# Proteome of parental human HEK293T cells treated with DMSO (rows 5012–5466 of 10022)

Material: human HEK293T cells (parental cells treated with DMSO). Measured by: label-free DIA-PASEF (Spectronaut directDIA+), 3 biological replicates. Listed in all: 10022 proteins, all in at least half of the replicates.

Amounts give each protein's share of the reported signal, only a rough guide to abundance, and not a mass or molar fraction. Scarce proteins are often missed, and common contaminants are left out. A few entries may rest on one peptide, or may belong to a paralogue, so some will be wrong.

| Gene | Share (ppm) |
| --- | --- |
| ZNF668 | 17 |
| SKA3 | 17 |
| INO80C | 17 |
| CUL4A | 17 |
| VPS26C | 17 |
| MIX23 | 17 |
| BCORL1 | 17 |
| WARS2 | 17 |
| FAM171A2 | 17 |
| BRD7 | 17 |
| PPP3R1 | 17 |
| DECR2 | 17 |
| KAT8 | 17 |
| IFT172 | 17 |
| EDEM3 | 17 |
| NEU1 | 17 |
| MTRR | 17 |
| BOLA1 | 17 |
| AMPH | 17 |
| PMF1 | 16 |
| TMSB10 | 16 |
| OSBPL6 | 16 |
| PRKD2 | 16 |
| HAUS3 | 16 |
| SIX1 | 16 |
| FRMD4A | 16 |
| MRM1 | 16 |
| SMIM26 | 16 |
| FAM133B | 16 |
| PNPLA8 | 16 |
| MAP4K5 | 16 |
| IPO13 | 16 |
| UBR1 | 16 |
| PTK2B | 16 |
| KIAA0930 | 16 |
| SQOR | 16 |
| ZNF148 | 16 |
| AHI1 | 16 |
| DERL2 | 16 |
| NSUN4 | 16 |
| SMG1 | 16 |
| SGSH | 16 |
| BAK1 | 16 |
| NAA16 | 16 |
| HDAC3 | 16 |
| ARMC10 | 16 |
| ARNT | 16 |
| ABHD11 | 16 |
| ERLEC1 | 16 |
| RAB28 | 16 |
| PCIF1 | 16 |
| TBC1D7 | 16 |
| XRCC3 | 16 |
| HDAC8 | 16 |
| HUS1 | 16 |
| KIAA1671 | 16 |
| SP3 | 16 |
| MPDZ | 16 |
| AMDHD2 | 16 |
| SLC20A1 | 16 |
| ZFAND3 | 16 |
| GTF2H4 | 16 |
| CDCA5 | 16 |
| LRCH3 | 16 |
| FOXO3 | 16 |
| DVL3 | 16 |
| WNK2 | 16 |
| ITGAV | 16 |
| RAB33B | 16 |
| ACY1 | 16 |
| ROMO1 | 16 |
| MAN1A2 | 16 |
| ITPR2 | 16 |
| NGLY1 | 16 |
| ALKBH4 | 16 |
| CD9 | 16 |
| PCBP3 | 16 |
| SMYD2 | 16 |
| APBB1 | 16 |
| MGA | 16 |
| NLRX1 | 16 |
| ACSF3 | 16 |
| ADAM17 | 16 |
| EHHADH | 16 |
| HABP4 | 16 |
| MACO1 | 16 |
| PTDSS2 | 16 |
| DNM1 | 16 |
| RNF213 | 16 |
| LMBRD2 | 16 |
| DHFR2 | 16 |
| PIP4K2B | 16 |
| MTM1 | 16 |
| VANGL1 | 16 |
| BRCA1 | 16 |
| CMTM6 | 16 |
| RUSC1 | 16 |
| DLG3 | 16 |
| TUSC2 | 16 |
| STBD1 | 16 |
| NAV1 | 16 |
| GFPT2 | 16 |
| ATF7 | 16 |
| ENSEMBL:ENSBTAP00000023402 | 16 |
| MFSD1 | 16 |
| EPN2 | 16 |
| IKBKB | 16 |
| SMARCAL1 | 16 |
| MFSD3 | 16 |
| MBLAC2 | 16 |
| LDB1 | 16 |
| RCOR3 | 16 |
| UHRF2 | 16 |
| USP3 | 16 |
| ZC3H8 | 16 |
| FYCO1 | 16 |
| SYNJ1 | 16 |
| RSBN1 | 16 |
| LENG1 | 16 |
| KIAA2013 | 16 |
| SLC25A21 | 16 |
| CBX6 | 16 |
| MCAM | 16 |
| LEF1 | 16 |
| MAGED4 | 16 |
| DCAF10 | 16 |
| CXXC1 | 16 |
| SNAP47 | 16 |
| MYO18A | 16 |
| RUFY3 | 16 |
| AP1G2 | 16 |
| ITPRIP | 16 |
| MBIP | 16 |
| ZBTB8OS | 16 |
| PSTPIP2 | 16 |
| KIF18B | 16 |
| WDR46 | 16 |
| DCAF11 | 16 |
| MAPT | 16 |
| APLP2 | 16 |
| STK25 | 16 |
| RIMBP3C/RIMBP3B/RIMBP3 | 15 |
| ZC2HC1A | 15 |
| CCDC88A | 15 |
| PHLDB2 | 15 |
| SOS1 | 15 |
| GTF2A1 | 15 |
| PKP4 | 15 |
| FBXW9 | 15 |
| PEX16 | 15 |
| CALCOCO2 | 15 |
| SMARCA2 | 15 |
| TDG | 15 |
| RASAL2 | 15 |
| TMEM41A | 15 |
| SPATS2L | 15 |
| MAPRE3 | 15 |
| WDCP | 15 |
| TAF4 | 15 |
| BCAS3 | 15 |
| TMEM230 | 15 |
| PEDS1 | 15 |
| YIPF6 | 15 |
| ZNF689 | 15 |
| EEPD1 | 15 |
| MAK16 | 15 |
| TAF6 | 15 |
| COQ5 | 15 |
| FHIP1B | 15 |
| GORASP1 | 15 |
| DCP2 | 15 |
| NDE1 | 15 |
| LRCH4 | 15 |
| ARID5B | 15 |
| HPS6 | 15 |
| NEDD4L | 15 |
| R3HDM1 | 15 |
| MAPK8 | 15 |
| ASMTL | 15 |
| SLC6A15 | 15 |
| METTL15 | 15 |
| NADSYN1 | 15 |
| N4BP1 | 15 |
| ADA | 15 |
| PPP3CC | 15 |
| NDUFB1 | 15 |
| SNX7 | 15 |
| COMMD3 | 15 |
| DOCK1 | 15 |
| OMA1 | 15 |
| EFNB1 | 15 |
| CENPC | 15 |
| RTN4IP1 | 15 |
| CCDC59 | 15 |
| ACTMAP | 15 |
| FNBP1 | 15 |
| TTC13 | 15 |
| JPH1 | 15 |
| CDYL | 15 |
| INF2 | 15 |
| TEAD1 | 15 |
| CAMSAP3 | 15 |
| SETD2 | 15 |
| TMEM147 | 15 |
| DNAJC12 | 15 |
| CCDC8 | 15 |
| IGSF8 | 15 |
| NHEJ1 | 15 |
| ZWINT | 15 |
| PDZD8 | 15 |
| CASC3 | 15 |
| MTF2 | 15 |
| PCID2 | 15 |
| KDM4B | 15 |
| ARHGAP18 | 15 |
| ACP6 | 15 |
| CRYBG3 | 15 |
| LYRM2 | 15 |
| CHCHD1 | 15 |
| ATM | 15 |
| SUOX | 15 |
| ZDHHC13 | 15 |
| GDPD1 | 15 |
| JUN | 15 |
| S100A11 | 15 |
| TMEM263 | 15 |
| TIMP3 | 15 |
| ASH1L | 15 |
| C2orf76 | 15 |
| AMMECR1L | 15 |
| THEM4 | 15 |
| LYSMD1 | 15 |
| PANK3 | 15 |
| PLCG2 | 15 |
| PROSER2 | 15 |
| EMC6 | 15 |
| CASTOR2 | 15 |
| BPHL | 15 |
| MIER1 | 15 |
| SARM1 | 15 |
| IFT22 | 15 |
| NSD1 | 15 |
| HOMER2 | 15 |
| MED16 | 15 |
| ZNF384 | 15 |
| MLH1 | 15 |
| ANKRD40 | 15 |
| LIMK1 | 15 |
| NRP1 | 15 |
| INO80E | 15 |
| KHDC4 | 15 |
| UBE2J1 | 15 |
| SEPHS2 | 15 |
| FMC1 | 15 |
| C19orf47 | 15 |
| MLST8 | 14 |
| SALL2 | 14 |
| DENND11 | 14 |
| SSH3 | 14 |
| HABP2 | 14 |
| TMEM223 | 14 |
| RBM41 | 14 |
| ZHX2 | 14 |
| WDR59 | 14 |
| SRR | 14 |
| SPATS2 | 14 |
| RPS6KA5 | 14 |
| C1GALT1 | 14 |
| HEATR5A | 14 |
| PCDH7 | 14 |
| DEPDC1 | 14 |
| ZNF592 | 14 |
| PPP1R9B | 14 |
| MICU2 | 14 |
| CLCN5 | 14 |
| MPP7 | 14 |
| TRMT13 | 14 |
| PIKFYVE | 14 |
| BLTP3B | 14 |
| USP54 | 14 |
| CCDC90B | 14 |
| FBXO9 | 14 |
| NEMP1 | 14 |
| FARS2 | 14 |
| METTL17 | 14 |
| GSTM4 | 14 |
| ARID4B | 14 |
| ZNF629 | 14 |
| MTRF1L | 14 |
| MTHFR | 14 |
| SLC16A10 | 14 |
| HSD17B8 | 14 |
| POLR1H | 14 |
| THAP12 | 14 |
| SELENOF | 14 |
| UXT | 14 |
| ABI2 | 14 |
| ARK2N | 14 |
| CDK13 | 14 |
| FAM241A | 14 |
| GPALPP1 | 14 |
| PDLIM2 | 14 |
| RALGPS2 | 14 |
| PDRG1 | 14 |
| INTS6 | 14 |
| EXT2 | 14 |
| CBLL1 | 14 |
| NCKAP5L | 14 |
| ZFAND6 | 14 |
| EPS8 | 14 |
| ZHX1 | 14 |
| TGFBRAP1 | 14 |
| ACBD5 | 14 |
| UGT8 | 14 |
| DNA2 | 14 |
| SHPRH | 14 |
| NAT8L | 14 |
| ARL5B | 14 |
| ERG28 | 14 |
| NABP1 | 14 |
| TTF1 | 14 |
| FOXP4 | 14 |
| COL4A3 | 14 |
| KIAA1191 | 14 |
| COQ8B | 14 |
| UST | 14 |
| MTMR3 | 14 |
| BTN2A1 | 14 |
| NEDD1 | 14 |
| ACD | 14 |
| KLHL11 | 14 |
| ZGPAT | 14 |
| CHST14 | 14 |
| GPM6B | 14 |
| CEP350 | 14 |
| RBIS | 14 |
| MTO1 | 14 |
| VMA12 | 14 |
| DGUOK | 14 |
| TAF1 | 14 |
| MYO5C | 14 |
| MZT2B | 14 |
| GJA1 | 14 |
| KIAA0319L | 14 |
| TBC1D2B | 14 |
| SELENOO | 14 |
| ARHGEF6 | 14 |
| TOP3A | 14 |
| PXN | 14 |
| GOLM2 | 14 |
| STXBP5 | 14 |
| UACA | 14 |
| MAN2A1 | 14 |
| DNAAF2 | 14 |
| PRR3 | 14 |
| POGLUT2 | 14 |
| SMPDL3B | 14 |
| CLK3 | 14 |
| SPECC1 | 14 |
| TSEN2 | 14 |
| PGS1 | 14 |
| SRC | 14 |
| CEP85L | 14 |
| APAF1 | 14 |
| PTAR1 | 14 |
| TRIQK | 14 |
| PALD1 | 14 |
| RECQL4 | 14 |
| GPCPD1 | 14 |
| FBXL12 | 14 |
| CHCHD10 | 14 |
| ITGA2 | 14 |
| BLOC1S1 | 14 |
| DHX35 | 14 |
| WDR54 | 14 |
| RBM23 | 14 |
| DDX19B | 14 |
| TNIP1 | 14 |
| ATRIP | 14 |
| AGPAT5 | 14 |
| GEN1 | 14 |
| COX11 | 14 |
| YIF1A | 14 |
| ATAT1 | 14 |
| SPINDOC | 14 |
| QSOX1 | 14 |
| PTPN14 | 14 |
| ASAP1 | 14 |
| JADE3 | 14 |
| TBC1D1 | 14 |
| CENPI | 14 |
| IMPA2 | 14 |
| TFAP2A | 14 |
| FEM1B | 14 |
| MIS18BP1 | 14 |
| TWNK | 14 |
| DROSHA | 14 |
| SC5D | 14 |
| ANKRD50 | 14 |
| ATPAF2 | 14 |
| MAP3K2 | 14 |
| GLIPR2 | 14 |
| NECTIN2 | 14 |
| MFSD5 | 14 |
| PCDH9 | 14 |
| HOXD13 | 14 |
| PAAT | 14 |
| TRNAU1AP | 14 |
| COX7B | 14 |
| GPR107 | 14 |
| NEK6 | 14 |
| MOB2 | 14 |
| IFT70A | 13 |
| TMEM259 | 13 |
| ERCC6L2 | 13 |
| TRPV4 | 13 |
| DHRS11 | 13 |
| ARMH3 | 13 |
| VARS2 | 13 |
| KLHL29 | 13 |
| CYBC1 | 13 |
| EEF1AKMT2 | 13 |
| LRRC8A | 13 |
| ATXN7L3B | 13 |
| ATAD2B | 13 |
| AP5Z1 | 13 |
| MED8 | 13 |
| ENDOD1 | 13 |
| PYROXD1 | 13 |
| HRAS | 13 |
| ATG2A | 13 |
| TAF7 | 13 |
| MICALL2 | 13 |
| TSC22D4 | 13 |
| DDHD1 | 13 |
| PHRF1 | 13 |
| IFT140 | 13 |
| BCL9 | 13 |
| RXRA | 13 |
| TLK2 | 13 |
| FBXO21 | 13 |
| ATP11A | 13 |
| RAB29 | 13 |
| KMT2D | 13 |
| ANXA3 | 13 |
| ZFYVE21 | 13 |
| MASTL | 13 |
| SCFD2 | 13 |
| ARL13B | 13 |
| DMAC2L | 13 |
| SH3KBP1 | 13 |
| CDS2 | 13 |
| LAMB2 | 13 |
| RCCD1 | 13 |
| MOCOS | 13 |